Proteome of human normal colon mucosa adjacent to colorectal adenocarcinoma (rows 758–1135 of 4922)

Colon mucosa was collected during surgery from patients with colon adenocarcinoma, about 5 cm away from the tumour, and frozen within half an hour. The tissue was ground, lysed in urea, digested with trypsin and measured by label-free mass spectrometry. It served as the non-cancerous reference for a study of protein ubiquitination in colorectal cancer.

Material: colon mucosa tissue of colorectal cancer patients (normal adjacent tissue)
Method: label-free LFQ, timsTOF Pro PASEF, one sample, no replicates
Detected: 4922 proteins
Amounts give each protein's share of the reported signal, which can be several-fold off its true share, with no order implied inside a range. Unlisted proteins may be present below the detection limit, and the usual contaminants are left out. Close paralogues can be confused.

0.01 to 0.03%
A1BG, Alpha-1B-glycoprotein
ABCC3, ATP-binding cassette sub-family C member 3
ABCE1, ATP-binding cassette sub-family E member 1
ABHD10, Palmitoyl-protein thioesterase ABHD10, mitochondrial
ABHD11, sn-1-specific diacylglycerol lipase ABHD11
ACAA1, 3-ketoacyl-CoA thiolase, peroxisomal
ACADM, Medium-chain specific acyl-CoA dehydrogenase, mitochondrial
ACADSB, Short/branched chain specific acyl-CoA dehydrogenase, mitochondrial
ACBD3, Golgi resident protein GCP60
ACTR1A, Alpha-centractin
ADAM10, Disintegrin and metalloproteinase domain-containing protein 10
ADD1, Alpha-adducin
ADD3, Gamma-adducin
AFG3L2, Mitochondrial inner membrane m-AAA protease component AFG3L2
AIMP1, Aminoacyl tRNA synthase complex-interacting multifunctional protein 1
AKAP9, A-kinase anchor protein 9
AKR1B10, Aldo-keto reductase family 1 member B10
AMBP, Protein AMBP
ANP32B, Acidic leucine-rich nuclear phosphoprotein 32 family member B
ANXA3, Annexin A3
AP1B1, AP-1 complex subunit beta-1
AP1M2, AP-1 complex subunit mu-2
AP2A2, AP-2 complex subunit alpha-2
AP2M1, AP-2 complex subunit mu
AP3B1, AP-3 complex subunit beta-1
AP3D1, AP-3 complex subunit delta-1
APCS, Serum amyloid P-component
APEH, Acylamino-acid-releasing enzyme
API5, Apoptosis inhibitor 5
APMAP, Adipocyte plasma membrane-associated protein
APOA2, Apolipoprotein A-II
APOA4, Apolipoprotein A-IV
APRT, Adenine phosphoribosyltransferase
ARF6, ADP-ribosylation factor 6
ARL1, ADP-ribosylation factor-like protein 1
ARPC3, Actin-related protein 2/3 complex subunit 3
ARPC5, Actin-related protein 2/3 complex subunit 5
ASPN, Asporin
ATL3, Atlastin-3
ATP13A1, Endoplasmic reticulum transmembrane helix translocase
ATP1B3, Sodium/potassium-transporting ATPase subunit beta-3
ATP2B4, Plasma membrane calcium-transporting ATPase 4
ATP5MF, ATP synthase F(0) complex subunit f, mitochondrial
ATP5PF, ATP synthase peripheral stalk subunit F6, mitochondrial
ATP6V1A, V-type proton ATPase catalytic subunit A
ATP6V1B2, V-type proton ATPase subunit B, brain isoform
B3GALT5, Beta-1,3-galactosyltransferase 5
BCAS1, Breast carcinoma-amplified sequence 1
BCAT2, Branched-chain-amino-acid aminotransferase, mitochondrial
BSG, Basigin
C11orf54, Ester hydrolase C11orf54
C1QC, Complement C1q subcomponent subunit C
C9, Complement component C9
CACNA1C, Voltage-dependent L-type calcium channel subunit alpha-1C
CAD, Multifunctional protein CAD
CAMK2D, Calcium/calmodulin-dependent protein kinase type II subunit delta
CASK, Peripheral plasma membrane protein CASK
CAST, Calpastatin
CAV1, Caveolin-1
CD99, CD99 antigen
CHCHD3, MICOS complex subunit MIC19
CISD1, CDGSH iron-sulfur domain-containing protein 1
CKAP5, Cytoskeleton-associated protein 5
CLDN3, Claudin-3
CLIC4, Chloride intracellular channel protein 4
CLINT1, Clathrin interactor 1
CMAS, N-acylneuraminate cytidylyltransferase
CNPY2, Protein canopy homolog 2
COL4A1/COL4A5, Collagen alpha-1(IV) chain
COL4A2, Collagen alpha-2(IV) chain
COPE, Coatomer subunit epsilon
COPZ1, Coatomer subunit zeta-1
CORO1C, Coronin-1C
COX7C, Cytochrome c oxidase subunit 7C, mitochondrial
CRLF3, Cytokine receptor-like factor 3
CRYAB, Alpha-crystallin B chain
CRYL1, Lambda-crystallin homolog
CRYZ, Quinone oxidoreductase
CST3, Cystatin-C
CTSA, Lysosomal protective protein
CTSC, Dipeptidyl peptidase 1
CTSG, Cathepsin G
CYB5A, Cytochrome b5
CYB5B, Cytochrome b5 type B
CYCS, Cytochrome c
CYRIB, CYFIP-related Rac1 interactor B
DAD1, Dolichyl-diphosphooligosaccharide--protein glycosyltransferase subunit DAD1
DCTN2, Dynactin subunit 2
DCXR, L-xylulose reductase
DDX5, Probable ATP-dependent RNA helicase DDX5
DDX6, Probable ATP-dependent RNA helicase DDX6
DGLUCY, D-glutamate cyclase, mitochondrial
DNAJB11, DnaJ homolog subfamily B member 11
DNM1L, Dynamin-1-like protein
DNPEP, Aspartyl aminopeptidase
DSC2, Desmocollin-2
DYNC1I2, Cytoplasmic dynein 1 intermediate chain 2
DYNC1LI2, Cytoplasmic dynein 1 light intermediate chain 2
DYNLL1, Dynein light chain 1, cytoplasmic
EDC4, Enhancer of mRNA-decapping protein 4
EFEMP1, EGF-containing fibulin-like extracellular matrix protein 1
EFHD2, EF-hand domain-containing protein D2
EFTUD2, 116 kDa U5 small nuclear ribonucleoprotein component
EIF3E, Eukaryotic translation initiation factor 3 subunit E
EIF3F, Eukaryotic translation initiation factor 3 subunit F
EIF3I, Eukaryotic translation initiation factor 3 subunit I
EIF3M, Eukaryotic translation initiation factor 3 subunit M
EIF4A3, Eukaryotic initiation factor 4A-III
EIF4G1, Eukaryotic translation initiation factor 4 gamma 1
ELAVL1, ELAV-like protein 1
EML2, Echinoderm microtubule-associated protein-like 2
ENDOD1, Endonuclease domain-containing 1 protein
ENO2, Gamma-enolase
ENTPD5, Nucleoside diphosphate phosphatase ENTPD5
EPB41L3, Band 4.1-like protein 3
ERGIC1, Endoplasmic reticulum-Golgi intermediate compartment protein 1
ERH, Enhancer of rudimentary homolog
ERO1A, ERO1-like protein alpha
ETF1, Eukaryotic peptide chain release factor subunit 1
ETFDH, Electron transfer flavoprotein-ubiquinone oxidoreductase, mitochondrial
EWSR1, RNA-binding protein EWS
EXD2, Exonuclease 3'-5' domain-containing protein 2
FAM114A1, Protein NOXP20
FARSA, Phenylalanine--tRNA ligase alpha subunit
FARSB, Phenylalanine--tRNA ligase beta subunit
FBP1, Fructose-1,6-bisphosphatase 1
FERMT3, Fermitin family homolog 3
FHL2, Four and a half LIM domains protein 2
FKBP2, Peptidyl-prolyl cis-trans isomerase FKBP2
FKBP3, Peptidyl-prolyl cis-trans isomerase FKBP3
FLOT1, Flotillin-1
FSCN1, Fascin
FTL, Ferritin light chain
FTO, Alpha-ketoglutarate-dependent dioxygenase FTO
G3BP1, Ras GTPase-activating protein-binding protein 1
G6PD, Glucose-6-phosphate 1-dehydrogenase
GALE, UDP-glucose 4-epimerase
GALM, Galactose mutarotase
GALNT7, N-acetylgalactosaminyltransferase 7
GARS1, Glycine--tRNA ligase
GART, Trifunctional purine biosynthetic protein adenosine-3
GFM1, Elongation factor G, mitochondrial
GFUS, GDP-L-fucose synthase
GGH, Gamma-glutamyl hydrolase
GLIPR2, Golgi-associated plant pathogenesis-related protein 1
GLO1, Lactoylglutathione lyase
GLOD4, Glyoxalase domain-containing protein 4
GNAS, Guanine nucleotide-binding protein G(s) subunit alpha isoforms XLas
GNG12, Guanine nucleotide-binding protein G(I)/G(S)/G(O) subunit gamma-12
GNPDA1, Glucosamine-6-phosphate deaminase 1
GOLM1, Golgi membrane protein 1
GPX3, Glutathione peroxidase 3
GRHPR, Glyoxylate reductase/hydroxypyruvate reductase
GRIPAP1, GRIP1-associated protein 1
GSS, Glutathione synthetase
GSTM3, Glutathione S-transferase Mu 3
HEXA, Beta-hexosaminidase subunit alpha
HIBCH, 3-hydroxyisobutyryl-CoA hydrolase, mitochondrial
HM13, Signal peptide peptidase
HNRNPA0, Heterogeneous nuclear ribonucleoprotein A0
HNRNPH3, Heterogeneous nuclear ribonucleoprotein H3
HNRNPUL1, Heterogeneous nuclear ribonucleoprotein U-like protein 1
HPRT1, Hypoxanthine-guanine phosphoribosyltransferase
HRG, Histidine-rich glycoprotein
HSDL2, Hydroxysteroid dehydrogenase-like protein 2
HSPA2, Heat shock-related 70 kDa protein 2
HSPB6, Heat shock protein beta-6
HSPH1, Heat shock protein 105 kDa
IARS1, Isoleucine--tRNA ligase, cytoplasmic
IDH3B, Isocitrate dehydrogenase [NAD] subunit beta, mitochondrial
IFI16, Gamma-interferon-inducible protein 16
IGHG4, Immunoglobulin heavy constant gamma 4
IGKV3-20, Immunoglobulin kappa variable 3-20
IMPDH2, Inosine-5'-monophosphate dehydrogenase 2
INF2, Inverted formin-2
IPO5, Importin-5
ITIH4, Inter-alpha-trypsin inhibitor heavy chain H4
IVD, Isovaleryl-CoA dehydrogenase, mitochondrial
KIF13B, Kinesin-like protein KIF13B
LAMA5, Laminin subunit alpha-5
LGALS9, Galectin-9
LLGL2, LLGL scribble cell polarity complex component 2
LONP1, Lon protease homolog, mitochondrial
LTF, Lactotransferrin
MACF1, Microtubule-actin cross-linking factor 1, isoforms 1/2/3/4/5
MANF, Mesencephalic astrocyte-derived neurotrophic factor
MAP4, Microtubule-associated protein 4
MAPK3, Mitogen-activated protein kinase 3
MAPRE1, Microtubule-associated protein RP/EB family member 1
MARCKS, Myristoylated alanine-rich C-kinase substrate
MAT2A, S-adenosylmethionine synthase isoform type-2
MCAM, Cell surface glycoprotein MUC18
MCCC2, Methylcrotonoyl-CoA carboxylase beta chain, mitochondrial
MLEC, Malectin
MMUT, Methylmalonyl-CoA mutase, mitochondrial
MOGS, Mannosyl-oligosaccharide glucosidase
MT-ND5, NADH-ubiquinone oxidoreductase chain 5
MTPN, Myotrophin
MYO1A, Unconventional myosin-Ia
MYO1B, Unconventional myosin-Ib
MYO6, Unconventional myosin-VI
NACA, Nascent polypeptide-associated complex subunit alpha, muscle-specific form
NAP1L4, Nucleosome assembly protein 1-like 4
NAPRT, Nicotinate phosphoribosyltransferase
NCKAP1, Nck-associated protein 1
NCLN, BOS complex subunit NCLN
NDUFA13, NADH dehydrogenase [ubiquinone] 1 alpha subcomplex subunit 13
NDUFA5, NADH dehydrogenase [ubiquinone] 1 alpha subcomplex subunit 5
NES, Nestin
NHERF1, Na(+)/H(+) exchange regulatory cofactor NHE-RF1
NIPSNAP3A, Protein NipSnap homolog 3A
NIT2, Omega-amidase NIT2
NME1, Nucleoside diphosphate kinase A
NOMO3/NOMO2, BOS complex subunit NOMO3
NOP56, Nucleolar protein 56
NOP58, Nucleolar protein 58
NPC2, NPC intracellular cholesterol transporter 2
NUCB2, Nucleobindin-2
NUDC, Nuclear migration protein nudC
OGN, Mimecan
OLA1, Obg-like ATPase 1
OLFM4, Olfactomedin-4
OPA1, Dynamin-like GTPase OPA1, mitochondrial
OTUB1, Ubiquitin thioesterase OTUB1
PACSIN2, Protein kinase C and casein kinase substrate in neurons protein 2
PAFAH1B2, Platelet-activating factor acetylhydrolase IB subunit alpha2
PALLD, Palladin
PARP4, Protein mono-ADP-ribosyltransferase PARP4
PARVA, Alpha-parvin
PCMT1, Protein-L-isoaspartate(D-aspartate) O-methyltransferase
PCNA, Proliferating cell nuclear antigen
PCYOX1, Prenylcysteine oxidase 1
PDIA5, Protein disulfide-isomerase A5
PDLIM7, PDZ and LIM domain protein 7
PFKM, ATP-dependent 6-phosphofructokinase, muscle type
PGRMC1, Membrane-associated progesterone receptor component 1
PGRMC2, Membrane-associated progesterone receptor component 2
PICALM, Phosphatidylinositol-binding clathrin assembly protein
PITRM1, Presequence protease, mitochondrial
PLIN3, Perilipin-3
PLS3, Plastin-3
POF1B, Protein POF1B
PPP1R7, Protein phosphatase 1 regulatory subunit 7
PPP2CA, Serine/threonine-protein phosphatase 2A catalytic subunit alpha isoform
PRG2, Bone marrow proteoglycan
PRKACB, cAMP-dependent protein kinase catalytic subunit beta
PRKAR1A, cAMP-dependent protein kinase type I-alpha regulatory subunit
PRMT1, Protein arginine N-methyltransferase 1
PRPF19, Pre-mRNA-processing factor 19
PRPS2, Ribose-phosphate pyrophosphokinase 2
PSMA3, Proteasome subunit alpha type-3
PSMA4, Proteasome subunit alpha type-4
PSMA7, Proteasome subunit alpha type-7
PSMB1, Proteasome subunit beta type-1
PSMB8, Proteasome subunit beta type-8
PSMC1, 26S proteasome regulatory subunit 4
PSMC2, 26S proteasome regulatory subunit 7
PSMC3, 26S proteasome regulatory subunit 6A
PSMC4, 26S proteasome regulatory subunit 6B
PSMC5, 26S proteasome regulatory subunit 8
PSMC6, 26S proteasome regulatory subunit 10B
PSMD12, 26S proteasome non-ATPase regulatory subunit 12
PSMD13, 26S proteasome non-ATPase regulatory subunit 13
PSMD2, 26S proteasome non-ATPase regulatory subunit 2
PSMD3, 26S proteasome non-ATPase regulatory subunit 3
PSMD5, 26S proteasome non-ATPase regulatory subunit 5
PSMD6, 26S proteasome non-ATPase regulatory subunit 6
PSME4, Proteasome activator complex subunit 4
PYCARD, Apoptosis-associated speck-like protein containing a CARD
PYGL, Glycogen phosphorylase, liver form
RAB10, Ras-related protein Rab-10
RABGGTA, Geranylgeranyl transferase type-2 subunit alpha
RAC1/RAC3, Ras-related C3 botulinum toxin substrate 1
RALY, RNA-binding protein Raly
RANBP2, E3 SUMO-protein ligase RanBP2
RBBP7, Histone-binding protein RBBP7
RCN1, Reticulocalbin-1
REG4, Regenerating islet-derived protein 4
RNF213, E3 ubiquitin-protein ligase RNF213
RO60, RNA-binding protein RO60
ROCK2, Rho-associated protein kinase 2
RPL15, Large ribosomal subunit protein eL15
RPL17, Large ribosomal subunit protein uL22
RPL23A, Large ribosomal subunit protein uL23
RPL8, Large ribosomal subunit protein uL2
RPLP1, Large ribosomal subunit protein P1
RPS13, Small ribosomal subunit protein uS15
RPS18, Small ribosomal subunit protein uS13
RPS21, Small ribosomal subunit protein eS21
RPS25, Small ribosomal subunit protein eS25
RPS6, Small ribosomal subunit protein eS6
RPS6KA3, Ribosomal protein S6 kinase alpha-3
RRAS, Ras-related protein R-Ras
RSU1, Ras suppressor protein 1
RTRAF, RNA transcription, translation and transport factor protein
S100A14, Protein S100-A14
SAFB, Scaffold attachment factor B1
SAMM50, Sorting and assembly machinery component 50 homolog
SAR1B, Small COPII coat GTPase SAR1B
SCFD1, Sec1 family domain-containing protein 1
SEC23A, Protein transport protein Sec23A
SEC24C, Protein transport protein Sec24C
SEC24D, Protein transport protein Sec24D
SEC61A1, Protein transport protein Sec61 subunit alpha isoform 1
SF3A1, Splicing factor 3A subunit 1
SF3B1, Splicing factor 3B subunit 1
SF3B2, Splicing factor 3B subunit 2
SLC25A1, Tricarboxylate transport protein, mitochondrial
SLC25A4, ADP/ATP translocase 1
SLC4A1, Band 3 anion transport protein
SMARCC2, SWI/SNF complex subunit SMARCC2
SMC1A, Structural maintenance of chromosomes protein 1A
SMC3, Structural maintenance of chromosomes protein 3
SNRPD1, Small nuclear ribonucleoprotein Sm D1
SNRPD3, Small nuclear ribonucleoprotein Sm D3
SNRPE, Small nuclear ribonucleoprotein E
SNRPN/SNRPB, Small nuclear ribonucleoprotein-associated protein N
SNU13, NHP2-like protein 1
SNX2, Sorting nexin-2
SNX6, Sorting nexin-6
SOD3, Extracellular superoxide dismutase [Cu-Zn]
SORBS1, Sorbin and SH3 domain-containing protein 1
SORD, Sorbitol dehydrogenase
SPCS2, Signal peptidase complex subunit 2
SRP9, Signal recognition particle 9 kDa protein
SRPRB, Signal recognition particle receptor subunit beta
STAT3, Signal transducer and activator of transcription 3
STOM, Stomatin
SUB1, Activated RNA polymerase II transcriptional coactivator p15
SUCLA2, Succinate--CoA ligase [ADP-forming] subunit beta, mitochondrial
SYNM, Synemin
TAF15, TATA-binding protein-associated factor 2N
TARS1, Threonine--tRNA ligase 1, cytoplasmic
TBCA, Tubulin-specific chaperone A
TES, Testin
TFRC, Transferrin receptor protein 1
TGFB1I1, Transforming growth factor beta-1-induced transcript 1 protein
THY1, Thy-1 membrane glycoprotein
TLN2, Talin-2
TM9SF3, Transmembrane 9 superfamily member 3
TM9SF4, Transmembrane 9 superfamily member 4
TMED2, Transmembrane emp24 domain-containing protein 2
TMED7, Transmembrane emp24 domain-containing protein 7
TMED9, Transmembrane emp24 domain-containing protein 9
TMEM43, Transmembrane protein 43
TMOD3, Tropomodulin-3
TMPO, Lamina-associated polypeptide 2, isoform alpha
TNKS1BP1, 182 kDa tankyrase-1-binding protein
TNPO1, Transportin-1
TPD52, Tumor protein D52
TPD52L2, Tumor protein D54
TRAP1, Heat shock protein 75 kDa, mitochondrial
TRPM4, Transient receptor potential cation channel subfamily M member 4
TTLL12, Tubulin--tyrosine ligase-like protein 12
TUBA4A, Tubulin alpha-4A chain
TUBB2A, Tubulin beta-2A chain
TUBB6, Tubulin beta-6 chain
TWF1, Twinfilin-1
TWF2, Twinfilin-2
TXNDC17, Thioredoxin domain-containing protein 17
TXNL1, Thioredoxin-like protein 1
TYMP, Thymidine phosphorylase
UBA6, Ubiquitin-like modifier-activating enzyme 6
UBE2L3/UBE2L5, Ubiquitin-conjugating enzyme E2 L3
UBR4, E3 ubiquitin-protein ligase UBR4
UFL1, E3 UFM1-protein ligase 1
UPF1, Regulator of nonsense transcripts 1
UQCR10, Cytochrome b-c1 complex subunit 9
UQCRB, Cytochrome b-c1 complex subunit 7
USP19, Ubiquitin carboxyl-terminal hydrolase 19
UTRN, Utrophin
VAMP8, Vesicle-associated membrane protein 8
VASP, Vasodilator-stimulated phosphoprotein
VPS13C, Intermembrane lipid transfer protein VPS13C
VPS29, Vacuolar protein sorting-associated protein 29
VPS4B, Vacuolar protein sorting-associated protein 4B
VWA5A, von Willebrand factor A domain-containing protein 5A
ZYX, Zyxin